Title: Gallus gallus CANT1 – Uncharacterized protein

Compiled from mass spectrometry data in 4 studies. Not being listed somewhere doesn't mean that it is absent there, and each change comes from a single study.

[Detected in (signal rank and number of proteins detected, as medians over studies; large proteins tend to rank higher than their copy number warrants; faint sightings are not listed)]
- bursa of Fabricius (Gallus gallus with Reticuloendotheliosis virus)  #2100 of 5600 (1 study)
- DT40 cells  #3300 of 6100 (1 study)

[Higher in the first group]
- day 15 vs day 1 of chondrogenic culture, in chondrogenic micromass cultures from chicken embryonic limb bud chondroprogenitor cells: 1.7× (n=3)

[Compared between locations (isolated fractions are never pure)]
- migrasomes (collagen) vs cell body, in Gallus gallus embryo cells: 2.6× higher (n=3)